== Rattus norvegicus Stau1, Double-stranded RNA-binding protein Staufen homolog 1 ==

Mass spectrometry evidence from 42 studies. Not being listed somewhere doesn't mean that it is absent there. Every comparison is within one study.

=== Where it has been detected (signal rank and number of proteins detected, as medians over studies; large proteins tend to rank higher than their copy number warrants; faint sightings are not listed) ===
atrial cardiomyocytes  rank 250 of 4400 (1 study)
INS-1 cells  rank 1200 of 5000 (1 study)
R28 cells  rank 1200 of 4200 (1 study)
heart primordium  rank 1700 of 7200 (1 study)
primitive heart tube  rank 1900 of 7100 (1 study)
INS-1E cells  rank 1900 of 6300 (2 studies, 870 to 3000)
prostate  rank 1600 of 3900 (1 study)
kidney tubules  rank 2200 of 5900 (1 study)
heart  rank 2300 of 6400 (3 studies, 1700 to 3100)
kidney  rank 2800 of 7300 (3 studies, 1200 to 2900)
cardiomyocytes  rank 2400 of 4700 (2 studies, 2100 to 2700)
glomerulus  rank 2800 of 6200 (1 study)
cardiac fibroblasts  rank 1900 of 2800 (1 study)
oligodendrocyte precursor cells  rank 2100 of 3400 (1 study)
liver  rank 2300 of 3700 (7 studies, 1300 to 2500)
heart left ventricle  rank 2100 of 3300 (1 study)
RCS cells  rank 2200 of 3400 (1 study)
right atrium  rank 2900 of 5700 (1 study)
left atrium  rank 2900 of 5600 (1 study)
left ventricle  rank 2900 of 5400 (1 study)
right ventricle  rank 2900 of 5300 (1 study)
hippocampus  rank 3600 of 8000 (3 studies, 2700 to 5100)
cultured neuronal cells  rank 3200 of 6300 (1 study)
cortical neurons  rank 2800 of 4700 (1 study)
bone marrow mesenchymal stromal cells  rank 3600 of 7300 (1 study)
cerebellar white matter  rank 3100 of 4900 (1 study)
trigeminal ganglion  rank 3200 of 4800 (1 study)
spinal cord  rank 4200 of 6900 (2 studies, 3900 to 4400)
NR8383 cells  rank 4000 of 6000 (1 study)
frontal cortex  rank 4300 of 6700 (1 study)
neurointermediate lobe of pituitary  rank 4700 of 7400 (2 studies, 4500 to 4900)

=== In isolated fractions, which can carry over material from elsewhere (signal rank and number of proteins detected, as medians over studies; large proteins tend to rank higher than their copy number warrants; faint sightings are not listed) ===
liver, microsomes  rank 910 of 5400 (1 study)
INS-1E cells, nucleus  rank 2000 of 9300 (1 study)
INS-1E cells, membranes  rank 2200 of 9300 (1 study)

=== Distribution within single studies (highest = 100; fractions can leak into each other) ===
fractions of INS-1E cells: nucleus 100, membranes 68, whole 50, cytoplasm 24

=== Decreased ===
thapsigargin 200 nM (24 h) vs untreated, in rat INS-1E insulinoma cells: 1.4-fold (n=2)
Torin1 vs untreated, Fam134a knockout, in rat RCS chondrosarcoma cells: 1.5-fold (n=4)

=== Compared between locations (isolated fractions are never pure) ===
cytoplasm vs total lysate, in Rattus norvegicus INS-1E cells: 2.6-fold lower (n=3)
nucleus vs total lysate, in Rattus norvegicus INS-1E cells: 1.9-fold higher (n=3)